**C4B63_72g79 (Putative inositol 5-phosphatase 1) in Trypanosoma cruzi**

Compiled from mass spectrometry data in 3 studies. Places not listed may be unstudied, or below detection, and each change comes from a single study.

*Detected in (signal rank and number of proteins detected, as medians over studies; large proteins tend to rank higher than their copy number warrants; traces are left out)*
- cultured cells; rank 430 of 3200 (1 study)
- cultured cells (Trypanosoma cruzi with Rattus norvegicus); rank 960 of 3100 (1 study)
- trypomastigotes; rank 1400 of 2300 (1 study)

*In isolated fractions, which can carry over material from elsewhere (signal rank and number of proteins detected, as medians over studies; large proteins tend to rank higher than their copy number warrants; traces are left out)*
- cultured cells, soluble fraction; rank 43 of 2000 (1 study)

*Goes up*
- cell-derived trypomastigotes vs epimastigotes, in Trypanosoma cruzi Sylvio X10 cell culture-derived trypomastigotes from infected H9-C2 cardiomyocyte cultures vs Trypanosoma cruzi Sylvio X10 epimastigotes from axenic culture: 1.6× (n=4)

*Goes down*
- metacyclic trypomastigotes vs epimastigotes, in Trypanosoma cruzi Sylvio X10 metacyclic trypomastigotes purified from culture vs Trypanosoma cruzi Sylvio X10 epimastigotes from axenic culture: 2.9× (n=4)
- amastigotes vs epimastigotes, in Trypanosoma cruzi Sylvio X10 amastigotes purified from infected H9-C2 cardiomyocyte cultures vs Trypanosoma cruzi Sylvio X10 epimastigotes from axenic culture: 2.2× (n=4)